**Phosphosite changes after 1 h HBSS starvation in human A549 cells (rows 1–199 of 1196)**

A549 lung adenocarcinoma cells were starved for 1 h in HBSS, which lacks amino acids and serum, and compared with cells in full DMEM by SILAC phosphoproteomics. Starvation turns off mTORC1 and activates autophagy-initiating signalling, including the ULK1 kinase.

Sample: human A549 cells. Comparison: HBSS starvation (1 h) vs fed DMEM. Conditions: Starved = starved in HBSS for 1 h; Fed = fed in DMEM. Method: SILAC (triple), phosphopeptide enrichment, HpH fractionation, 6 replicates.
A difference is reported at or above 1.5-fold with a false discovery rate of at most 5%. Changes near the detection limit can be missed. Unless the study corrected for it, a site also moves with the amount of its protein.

Of 25564 phosphorylation sites tested, 485 were higher and 711 lower in “Starved” than in “Fed”.

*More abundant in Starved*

| gene | site | accession | protein | factor | same direction in |
| --- | --- | --- | --- | --- | --- |
| PGM3 | T62 | O95394 | Phosphoacetylglucosamine mutase | 9× | 2/2 |
| EPHA2 | S579 | P29317 | Ephrin type-A receptor 2 | 8.6× | 3/3 |
| ROBO1 | S930 | Q9Y6N7 | Roundabout homolog 1 | 8.1× | 3/3 |
| GIGYF1 | S137 | O75420 | GRB10-interacting GYF protein 1 | 7.5× | 6/6 |
| AKT1S1 | S203 | Q96B36 | Proline-rich AKT1 substrate 1 | 7.1× | 6/6 |
| AKT1S1 | S202 | Q96B36 | Proline-rich AKT1 substrate 1 | 7.1× | 6/6 |
| SRCAP | S2725 | Q6ZRS2 | Helicase SRCAP | 7.1× | 5/5 |
| ARHGAP12 | S617 | Q8IWW6 | Rho GTPase-activating protein 12 | 6.2× | 2/2 |
| MAPK8 | Y185 | P45983 | Mitogen-activated protein kinase 8 | 5.7× | 2/2 |
| FOXK2 | S424 | Q01167 | Forkhead box protein K2 | 5.7× | 3/3 |
| ATAD5 | S602 | Q96QE3 | ATPase family AAA domain-containing protein 5 | 5.6× | 6/6 |
| ARHGEF11 | S545 | O15085 | Rho guanine nucleotide exchange factor 11 | 5.6× | 6/6 |
| EIF4G1 | S1028 | Q04637 | Eukaryotic translation initiation factor 4 gamma 1 | 5.6× | 3/3 |
| RXFP1 | S304 | Q9HBX9 | Relaxin receptor 1 | 5.6× | 4/4 |
| GABPA | S303 | Q06546 | GA-binding protein alpha chain | 5.6× | 4/4 |
| PPP3CB | S478 | P16298 | Serine/threonine-protein phosphatase 2B catalytic subunit beta isoform | 5.4× | 5/5 |
| AHNAK2 | S447 | Q8IVF2 | Protein AHNAK2 | 5.3× | 6/6 |
| THOC5 | T328 | Q13769 | THO complex subunit 5 | 5.1× | 5/5 |
| AHNAK2 | S2078 | Q8IVF2 | Protein AHNAK2 | 5.1× | 3/3 |
| CHD3 | S1525 | Q12873 | Chromodomain-helicase-DNA-binding protein 3 | 5.1× | 5/5 |
| TPR | T2137 | P12270 | Nucleoprotein TPR | 5.1× | 4/4 |
| MCRIP2 | S82 | Q9BUT9 | MAPK regulated corepressor interacting protein 2 | 5× | 4/4 |
| AHNAK2 | S2327 | Q8IVF2 | Protein AHNAK2 | 4.9× | 3/3 |
| ZC3HC1 | T352 | Q86WB0 | Zinc finger C3HC-type protein 1 | 4.9× | 4/4 |
| GIGYF2 | S201 | Q6Y7W6 | GRB10-interacting GYF protein 2 | 4.8× | 6/6 |
| AHNAK2 | S1997 | Q8IVF2 | Protein AHNAK2 | 4.8× | 6/6 |
| AHNAK2 | S1172 | Q8IVF2 | Protein AHNAK2 | 4.7× | 6/6 |
| GEMIN5 | S757 | Q8TEQ6 | Gem-associated protein 5 | 4.6× | 6/6 |
| CHD9 | S2075 | Q3L8U1 | Chromodomain-helicase-DNA-binding protein 9 | 4.6× | 6/6 |
| LUZP1 | S932 | Q86V48 | Leucine zipper protein 1 | 4.5× | 6/6 |
| TJP1 | S1278 | Q07157 | Tight junction protein 1 | 4.4× | 4/4 |
| AMPD2 | S46 | Q01433 | AMP deaminase 2 | 4.4× | 6/6 |
| DHCR7 | S14 | Q9UBM7 | 7-dehydrocholesterol reductase | 4.4× | 6/6 |
| AHNAK2 | S842 | Q8IVF2 | Protein AHNAK2 | 4.3× | 6/6 |
| PPHLN1 | S197 | Q8NEY8 | Periphilin-1 | 4.3× | 6/6 |
| KDM3A | S264 | Q9Y4C1 | Lysine-specific demethylase 3A | 4.3× | 5/5 |
| TRRAP | S2077 | Q9Y4A5 | Transformation/transcription domain-associated protein | 4.3× | 6/6 |
| FBXW7 | S372 | Q969H0 | F-box/WD repeat-containing protein 7 | 4.3× | 3/3 |
| UBXN4 | T489 | Q92575 | UBX domain-containing protein 4 | 4.2× | 4/4 |
| CAMK2G | S349 | Q13555 | Calcium/calmodulin-dependent protein kinase type II subunit gamma | 4.2× | 5/5 |
| GTF2F1 | S433 | P35269 | General transcription factor IIF subunit 1 | 4.2× | 6/6 |
| PTPN12 | S449 | Q05209 | Tyrosine-protein phosphatase non-receptor type 12 | 4.2× | 6/6 |
| JCAD | S185 | Q9P266 | Junctional cadherin 5-associated protein | 4.2× | 3/3 |
| ZC3H14 | S343 | Q6PJT7 | Zinc finger CCCH domain-containing protein 14 | 4.2× | 3/3 |
| GTF2F1 | T437 | P35269 | General transcription factor IIF subunit 1 | 4.1× | 5/5 |
| AHNAK2 | S693 | Q8IVF2 | Protein AHNAK2 | 4.1× | 6/6 |
| UBASH3B | S377 | Q8TF42 | Ubiquitin-associated and SH3 domain-containing protein B | 4.1× | 6/6 |
| HSPB1 | S15 | P04792 | Heat shock protein beta-1 | 4.1× | 6/6 |
| AHNAK2 | S1676 | Q8IVF2 | Protein AHNAK2 | 4.1× | 5/5 |
| AHNAK2 | S4151 | Q8IVF2 | Protein AHNAK2 | 4.1× | 6/6 |
| ZC3HC1 | S354 | Q86WB0 | Zinc finger C3HC-type protein 1 | 4× | 6/6 |
| STX6 | S2 | O43752 | Syntaxin-6 | 4× | 5/5 |
| ZBTB21 | T431 | Q9ULJ3 | Zinc finger and BTB domain-containing protein 21 | 4× | 6/6 |
| PRIMPOL | S255 | Q96LW4 | DNA-directed primase/polymerase protein | 4× | 4/4 |
| AHNAK2 | S851 | Q8IVF2 | Protein AHNAK2 | 3.9× | 6/6 |
| AHNAK2 | S3491 | Q8IVF2 | Protein AHNAK2 | 3.9× | 5/5 |
| SMG8 | S742 | Q8ND04 | Nonsense-mediated mRNA decay factor SMG8 | 3.9× | 5/5 |
| ZC3H13 | T237 | Q5T200 | Zinc finger CCCH domain-containing protein 13 | 3.9× | 3/3 |
| ZBTB21 | S434 | Q9ULJ3 | Zinc finger and BTB domain-containing protein 21 | 3.9× | 4/4 |
| RBM7 | S136 | Q9Y580 | RNA-binding protein 7 | 3.9× | 6/6 |
| TNRC6A | S1270 | Q8NDV7 | Trinucleotide repeat-containing gene 6A protein | 3.8× | 4/4 |
| AHNAK2 | S3986 | Q8IVF2 | Protein AHNAK2 | 3.8× | 6/6 |
| RIPK1 | S320 | Q13546 | Receptor-interacting serine/threonine-protein kinase 1 | 3.8× | 3/3 |
| EIF4G1 | S1077 | Q04637 | Eukaryotic translation initiation factor 4 gamma 1 | 3.8× | 6/6 |
| TMEM109 | S239 | Q9BVC6 | Voltage-gated monoatomic cation channel TMEM109 | 3.8× | 6/6 |
| FAM83G | S650 | A6ND36 | Protein FAM83G | 3.8× | 5/5 |
| GTF2F1 | S442 | P35269 | General transcription factor IIF subunit 1 | 3.7× | 5/5 |
| PGM3 | S64 | O95394 | Phosphoacetylglucosamine mutase | 3.7× | 6/6 |
| GIGYF1 | S638 | O75420 | GRB10-interacting GYF protein 1 | 3.7× | 5/6 |
| PBRM1 | S948 | Q86U86 | Protein polybromo-1 | 3.7× | 4/4 |
| C2CD5 | S305 | Q86YS7 | C2 domain-containing protein 5 | 3.7× | 6/6 |
| OSBPL3 | S34 | Q9H4L5 | Oxysterol-binding protein-related protein 3 | 3.7× | 6/6 |
| AHNAK2 | S2006 | Q8IVF2 | Protein AHNAK2 | 3.7× | 5/5 |
| ABCF1 | S166 | Q8NE71 | ATP-binding cassette sub-family F member 1 | 3.7× | 3/3 |
| EP400 | S1728 | Q96L91 | E1A-binding protein p400 | 3.7× | 6/6 |
| NELFE | S51 | P18615 | Negative elongation factor E | 3.7× | 6/6 |
| R3HDM1 | S973 | Q15032 | R3H domain-containing protein 1 | 3.7× | 6/6 |
| LBH | S63 | Q53QV2 | Protein LBH | 3.7× | 6/6 |
| ELOA | S137 | Q14241 | Elongin-A | 3.7× | 3/3 |
| EIF4G1 | S1209 | Q04637 | Eukaryotic translation initiation factor 4 gamma 1 | 3.6× | 6/6 |
| ZC3H13 | S238 | Q5T200 | Zinc finger CCCH domain-containing protein 13 | 3.6× | 4/4 |
| ARAP3 | S1337 | Q8WWN8 | Arf-GAP with Rho-GAP domain, ANK repeat and PH domain-containing protein 3 | 3.6× | 4/4 |
| ADAR | T603 | P55265 | Double-stranded RNA-specific adenosine deaminase | 3.6× | 5/5 |
| ZC3H13 | S241 | Q5T200 | Zinc finger CCCH domain-containing protein 13 | 3.6× | 3/3 |
| DNAJC25 | T356 | Q9H1X3 | DnaJ homolog subfamily C member 25 | 3.6× | 4/4 |
| TOR1AIP1 | S135 | Q5JTV8 | Torsin-1A-interacting protein 1 | 3.6× | 4/4 |
| EIF4EBP1 | S101 | Q13541 | Eukaryotic translation initiation factor 4E-binding protein 1 | 3.6× | 6/6 |
| AHNAK | S4995 | Q09666 | Neuroblast differentiation-associated protein AHNAK | 3.6× | 5/5 |
| MPZL1 | S204 | O95297 | Myelin protein zero-like protein 1 | 3.5× | 5/5 |
| AHNAK2 | S1181 | Q8IVF2 | Protein AHNAK2 | 3.5× | 6/6 |
| TAF7 | S171 | Q15545 | Transcription initiation factor TFIID subunit 7 | 3.5× | 4/4 |
| ZCCHC8 | S498 | Q6NZY4 | Zinc finger CCHC domain-containing protein 8 | 3.5× | 3/3 |
| CARMIL1 | S880 | Q5VZK9 | F-actin-uncapping protein LRRC16A | 3.5× | 6/6 |
| TJP1 | S1051 | Q07157 | Tight junction protein 1 | 3.5× | 4/4 |
| LIMA1 | S617 | Q9UHB6 | LIM domain and actin-binding protein 1 | 3.4× | 6/6 |
| AHNAK | S4425 | Q09666 | Neuroblast differentiation-associated protein AHNAK | 3.4× | 3/3 |
| NELFE | S115 | P18615 | Negative elongation factor E | 3.4× | 6/6 |
| STX10 | S2 | O60499 | Syntaxin-10 | 3.4× | 5/5 |
| CD2AP | S256 | Q9Y5K6 | CD2-associated protein | 3.4× | 5/5 |
| MLF1 | S34 | P58340 | Myeloid leukemia factor 1 | 3.4× | 6/6 |

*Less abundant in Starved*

| gene name | residue | accession | description | factor | same direction in |
| --- | --- | --- | --- | --- | --- |
| RPS6KB1 | S452 | P23443 | Ribosomal protein S6 kinase beta-1 | 11× | 2/2 |
| KDM5A | S225 | P29375 | Lysine-specific demethylase 5A | 9.5× | 2/2 |
| HBS1L | S127 | Q9Y450 | HBS1-like protein | 8.7× | 6/6 |
| RPS6KB1 | S427 | P23443 | Ribosomal protein S6 kinase beta-1 | 8.4× | 6/6 |
| HIF1A | S451 | Q16665 | Hypoxia-inducible factor 1-alpha | 7.7× | 3/3 |
| RPS6 | S244 | P62753 | Small ribosomal subunit protein eS6 | 7.3× | 6/6 |
| FOXK1 | S257 | P85037 | Forkhead box protein K1 | 7× | 6/6 |
| RPS6 | S247 | P62753 | Small ribosomal subunit protein eS6 | 6.9× | 6/6 |
| DCP1A | S226 | Q9NPI6 | mRNA-decapping enzyme 1A | 6.5× | 3/3 |
| SPATS2L | S135 | Q9NUQ6 | SPATS2-like protein | 6.5× | 3/3 |
| RPS6 | S235 | P62753 | Small ribosomal subunit protein eS6 | 6.3× | 6/6 |
| BCL7C | S126 | Q8WUZ0 | B-cell CLL/lymphoma 7 protein family member C | 6.2× | 6/6 |
| NSD2 | T114 | O96028 | Histone-lysine N-methyltransferase NSD2 | 6.2× | 3/3 |
| HBS1L | S67 | Q9Y450 | HBS1-like protein | 6.1× | 6/6 |
| SFSWAP | S897 | Q12872 | Splicing factor, suppressor of white-apricot homolog | 5.5× | 6/6 |
| EPS8 | S667 | Q12929 | Epidermal growth factor receptor kinase substrate 8 | 5.3× | 4/4 |
| MYC | S77 | P01106 | Myc proto-oncogene protein | 5.3× | 6/6 |
| SFSWAP | S893 | Q12872 | Splicing factor, suppressor of white-apricot homolog | 5.2× | 6/6 |
| SIPA1L3 | S1440 | O60292 | Signal-induced proliferation-associated 1-like protein 3 | 5.1× | 4/4 |
| AHCTF1 | S2226 | Q8WYP5 | Protein ELYS | 4.9× | 6/6 |
| SFSWAP | S891 | Q12872 | Splicing factor, suppressor of white-apricot homolog | 4.9× | 6/6 |
| ERRFI1 | Y394 | Q9UJM3 | ERBB receptor feedback inhibitor 1 | 4.7× | 5/5 |
| HEATR3 | T340 | Q7Z4Q2 | HEAT repeat-containing protein 3 | 4.6× | 2/2 |
| DPF2 | S200 | Q92785 | Zinc finger protein ubi-d4 | 4.6× | 2/2 |
| ELK3 | S247 | P41970 | ETS domain-containing protein Elk-3 | 4.3× | 6/6 |
| WDR59 | S830 | Q6PJI9 | GATOR2 complex protein WDR59 | 4.3× | 4/4 |
| SYNM | S1435 | O15061 | Synemin | 4.3× | 2/2 |
| PNISR | S311 | Q8TF01 | Arginine/serine-rich protein PNISR | 4.3× | 5/5 |
| MYC | S79 | P01106 | Myc proto-oncogene protein | 4.3× | 4/4 |
| MAF1 | S75 | Q9H063 | Repressor of RNA polymerase III transcription MAF1 homolog | 4.2× | 6/6 |
| FOXK2 | S392 | Q01167 | Forkhead box protein K2 | 4.1× | 6/6 |
| SETD1A | S1169 | O15047 | Histone-lysine N-methyltransferase SETD1A | 4.1× | 2/2 |
| PATL1 | S184 | Q86TB9 | Protein PAT1 homolog 1 | 4.1× | 6/6 |
| MKI67 | S2135 | P46013 | Proliferation marker protein Ki-67 | 4× | 3/3 |
| NFIC | S337 | P08651 | Nuclear factor 1 C-type | 4× | 6/6 |
| DMXL2 | S2123 | Q8TDJ6 | DmX-like protein 2 | 3.9× | 5/5 |
| PPIP5K2 | S982 | O43314 | Inositol hexakisphosphate and diphosphoinositol-pentakisphosphate kinase 2 | 3.9× | 3/3 |
| RRN3 | S44 | Q9NYV6 | RNA polymerase I-specific transcription initiation factor RRN3 | 3.9× | 6/6 |
| TBC1D5 | S539 | Q92609 | TBC1 domain family member 5 | 3.8× | 6/6 |
| E2F7 | T61 and/or T68 | Q96AV8 | Transcription factor E2F7 | 3.8× | 6/6 |
| MKI67 | S2299 | P46013 | Proliferation marker protein Ki-67 | 3.8× | 6/6 |
| PRP4K | S569 | Q13523 | Serine/threonine-protein kinase PRP4 homolog | 3.7× | 4/4 |
| KIF22 | T463 | Q14807 | Kinesin-like protein KIF22 | 3.6× | 2/2 |
| FOXK2 | S394 | Q01167 | Forkhead box protein K2 | 3.6× | 6/6 |
| ITPRID2 | S153 | P28290 | Protein ITPRID2 | 3.6× | 5/5 |
| MKI67 | S1405 | P46013 | Proliferation marker protein Ki-67 | 3.6× | 4/4 |
| LARP1 | T780 | Q6PKG0 | La-related protein 1 | 3.6× | 4/4 |
| JUND | S259 | P17535 | Transcription factor JunD | 3.5× | 3/3 |
| JCAD | S913 | Q9P266 | Junctional cadherin 5-associated protein | 3.5× | 3/3 |
| DAP | S3 | P51397 | Death-associated protein 1 | 3.4× | 6/6 |
| TRA2A | S2 | Q13595 | Transformer-2 protein homolog alpha | 3.4× | 6/6 |
| MKI67 | S1207 | P46013 | Proliferation marker protein Ki-67 | 3.4× | 6/6 |
| PRR11 | T287 | Q96HE9 | Proline-rich protein 11 | 3.4× | 6/6 |
| RPS6 | S240 | P62753 | Small ribosomal subunit protein eS6 | 3.4× | 6/6 |
| CHAMP1 | S386 | Q96JM3 | Chromosome alignment-maintaining phosphoprotein 1 | 3.3× | 6/6 |
| OBI1 | S529 | Q5W0B1 | ORC ubiquitin ligase 1 | 3.3× | 3/3 |
| C8orf33 | T19 | Q9H7E9 | UPF0488 protein C8orf33 | 3.2× | 6/6 |
| GRB10 | S476 | Q13322 | Growth factor receptor-bound protein 10 | 3.2× | 6/6 |
| AHCTF1 | T1808 | Q8WYP5 | Protein ELYS | 3.2× | 5/5 |
| THOC2 | T1288 | Q8NI27 | THO complex subunit 2 | 3.2× | 4/4 |
| DOCK9 | T1211 | Q9BZ29 | Dedicator of cytokinesis protein 9 | 3.2× | 3/3 |
| MYBBP1A | S1314 | Q9BQG0 | Myb-binding protein 1A | 3.2× | 5/5 |
| HDGFL2 | S454 | Q7Z4V5 | Hepatoma-derived growth factor-related protein 2 | 3.2× | 6/6 |
| PNISR | S290 | Q8TF01 | Arginine/serine-rich protein PNISR | 3.2× | 6/6 |
| MKI67 | S1937 | P46013 | Proliferation marker protein Ki-67 | 3.2× | 6/6 |
| NUFIP2 | T87 | Q7Z417 | FMR1-interacting protein NUFIP2 | 3.2× | 6/6 |
| ERBIN | S1060 | Q96RT1 | Erbin | 3.2× | 5/5 |
| BRWD1 | S710 | Q9NSI6 | Bromodomain and WD repeat-containing protein 1 | 3.2× | 3/3 |
| GRB10 | S474 | Q13322 | Growth factor receptor-bound protein 10 | 3.2× | 3/3 |
| SZT2 | S1642 | Q5T011 | KICSTOR complex protein SZT2 | 3.1× | 6/6 |
| MKI67 | T1844 | P46013 | Proliferation marker protein Ki-67 | 3.1× | 3/3 |
| LIMA1 | S225 | Q9UHB6 | LIM domain and actin-binding protein 1 | 3.1× | 5/5 |
| C2orf49 | S193 | Q9BVC5 | Ashwin | 3.1× | 6/6 |
| EIF3C | S9 | Q99613 | Eukaryotic translation initiation factor 3 subunit C | 3.1× | 3/3 |
| LARP4B | S488 | Q92615 | La-related protein 4B | 3.1× | 6/6 |
| ULK1 | S588 | O75385 | Serine/threonine-protein kinase ULK1 | 3.1× | 6/6 |
| PDCD4 | S76 | Q53EL6 | Programmed cell death protein 4 | 3.1× | 6/6 |
| GRB10 | S428 | Q13322 | Growth factor receptor-bound protein 10 | 3.1× | 6/6 |
| MICAL3 | T867 | Q7RTP6 | [F-actin]-monooxygenase MICAL3 | 3.1× | 5/5 |
| IRS1 | Y632 | P35568 | Insulin receptor substrate 1 | 3× | 3/3 |
| AFF4 | S836 | Q9UHB7 | AF4/FMR2 family member 4 | 3× | 6/6 |
| BICD2 | S318 | Q8TD16 | Protein bicaudal D homolog 2 | 3× | 6/6 |
| CDCA8 | T189 | Q53HL2 | Borealin | 3× | 4/4 |
| NUMA1 | S1834 | Q14980 | Nuclear mitotic apparatus protein 1 | 3× | 3/3 |
| APC | T2308 | P25054 | Adenomatous polyposis coli protein | 3× | 3/3 |
| CLMN | S920 | Q96JQ2 | Calmin | 3× | 3/3 |
| NCL | T76 | P19338 | Nucleolin | 3× | 3/3 |
| FXR2 | S542 | P51116 | RNA-binding protein FXR2 | 3× | 4/4 |
| C2CD5 | S293 | Q86YS7 | C2 domain-containing protein 5 | 3× | 5/5 |
| ULK1 | S450 | O75385 | Serine/threonine-protein kinase ULK1 | 3× | 6/6 |
| MKI67 | T2268 | P46013 | Proliferation marker protein Ki-67 | 3× | 5/5 |
| ZNF839 | S316 | A8K0R7 | Zinc finger protein 839 | 3× | 4/4 |
| TMEM92 | S102 | Q6UXU6 | Transmembrane protein 92 | 3× | 3/3 |
| MKI67 | T1841 | P46013 | Proliferation marker protein Ki-67 | 3× | 5/5 |
| MKI67 | T2203 | P46013 | Proliferation marker protein Ki-67 | 3× | 6/6 |
| UCK2 | S254 | Q9BZX2 | Uridine-cytidine kinase 2 | 2.9× | 5/5 |
| SFSWAP | S900 | Q12872 | Splicing factor, suppressor of white-apricot homolog | 2.9× | 3/3 |
| TPX2 | T72 | Q9ULW0 | Targeting protein for Xklp2 | 2.9× | 6/6 |
| GEN1 | S893 | Q17RS7 | Flap endonuclease GEN homolog 1 | 2.9× | 4/4 |

Decreases include mTORC1 pathway sites: S6 kinase 1 S427 and S452, ribosomal protein S6 S235/S244/S247 and FOXK1 S257, along with HBS1L and MYC S77. Increases include PRAS40 (AKT1S1) S202/S203, GIGYF1/2 and several AHNAK2 sites.